Mycolicibacterium smegmatis Sulfurtransferase (MSMEG_1809)

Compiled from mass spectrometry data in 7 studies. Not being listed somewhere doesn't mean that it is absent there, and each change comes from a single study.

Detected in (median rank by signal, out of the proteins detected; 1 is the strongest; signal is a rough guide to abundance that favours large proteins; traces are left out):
  cultured cells	rank 210 of 3100 (6 studies, 68 to 370)

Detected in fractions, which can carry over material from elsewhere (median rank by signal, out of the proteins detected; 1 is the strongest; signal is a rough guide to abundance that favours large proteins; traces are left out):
  cultured cells, soluble fraction	rank 140 of 1600 (1 study)
  cultured cells, ribosomes	rank 640 of 3100 (1 study)